Title: sfh1 (Chromatin structure-remodeling complex subunit sfh1), Schizosaccharomyces pombe

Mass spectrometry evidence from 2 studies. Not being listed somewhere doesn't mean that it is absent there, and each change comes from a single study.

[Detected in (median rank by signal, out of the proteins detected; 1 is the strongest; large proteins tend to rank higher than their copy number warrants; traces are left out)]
- cultured cells — #2000 of 3600 (1 study)

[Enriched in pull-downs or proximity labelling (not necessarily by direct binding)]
- Hap2-GFP pull-down vs untagged control, in anti-GFP pull-downs from fission yeast cells: quantified only in Hap2-GFP bait (n=3)
- Ino80-3HA pull-down vs untagged control, in anti-HA pull-downs from fission yeast cells: quantified only in Ino80-HA bait (n=3)